PRP9 (Pre-mRNA-splicing factor PRP9) in Saccharomyces cerevisiae

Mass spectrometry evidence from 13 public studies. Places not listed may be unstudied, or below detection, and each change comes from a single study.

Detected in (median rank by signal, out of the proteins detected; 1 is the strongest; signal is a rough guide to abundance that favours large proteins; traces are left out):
- cultured cells | rank 2300 of 4200 (8 studies, middle half 2000 to 2500)

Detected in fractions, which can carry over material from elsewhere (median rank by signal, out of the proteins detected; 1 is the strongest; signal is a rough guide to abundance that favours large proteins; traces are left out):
- cultured cells, chromatin | rank 1200 of 4000 (1 study)

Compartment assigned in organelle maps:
- nucleus | yeast cells

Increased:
- prior heat shock vs no heat shock, 1 h glucose starvation, in haploid Saccharomyces cerevisiae cells grown in SCD medium: 1.6× (n=4)

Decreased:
- heat stress 42 °C for 30 min vs 25 °C, both with bortezomib, in Saccharomyces cerevisiae cells in culture, treated with bortezomib: 1.6× (n=3)
- desiccated and rehydrated soluble fraction vs total lysate, in clarified lysate of Saccharomyces cerevisiae BY4742 cells from log-phase culture: 1.5× (n=3)

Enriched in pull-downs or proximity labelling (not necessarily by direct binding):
- FLAG-tagged Jlp2 pull-down vs HA-tagged Jlp2 control, in anti-FLAG pull-downs from Saccharomyces cerevisiae cells: 39× (n=4)